## Chlamydomonas reinhardtii CHLRE_14g620600v5 – Pherophorin domain-containing protein

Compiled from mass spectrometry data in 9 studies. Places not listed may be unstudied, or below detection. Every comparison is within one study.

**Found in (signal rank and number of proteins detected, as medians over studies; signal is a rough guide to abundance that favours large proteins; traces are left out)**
cultured cells — no. 760 of 2400 (6 studies, 90 to 1800)

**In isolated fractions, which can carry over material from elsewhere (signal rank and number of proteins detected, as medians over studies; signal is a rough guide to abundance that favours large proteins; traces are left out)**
cultured cells, thylakoids — no. 58 of 2200 (1 study)
cultured cells, membranes — no. 110 of 1800 (1 study)
culture medium — no. 77 of 450 (1 study)
cilia — no. 200 of 1100 (1 study)